BNIP1 BCL2 interacting protein 1 in Sus scrofa

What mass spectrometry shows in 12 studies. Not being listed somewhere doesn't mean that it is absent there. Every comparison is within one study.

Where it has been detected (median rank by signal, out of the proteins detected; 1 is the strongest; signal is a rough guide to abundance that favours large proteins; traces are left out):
• granulosa cells — #1300 of 3700 (2 studies, 540 to 2100)
• pancreatic ductal organoids — #2100 of 8300 (1 study)
• anterior pituitary cells — #2300 of 6400 (1 study)
• pancreas — #2400 of 6500 (2 studies, 2200 to 2500)
• liver — #2500 of 5600 (1 study)
• distal colon — #2000 of 3200 (1 study)
• cerebral cortex — #2400 of 4600 (1 study)
• pituitary gland — #2900 of 6400 (1 study)
• left atrium — #2700 of 5200 (1 study)
• caudate nucleus — #2700 of 5100 (1 study)
• left ventricle — #2800 of 5000 (1 study)
• right atrium — #2900 of 5200 (1 study)
• right ventricle — #3000 of 5000 (1 study)
• endometrium — #3400 of 5100 (1 study)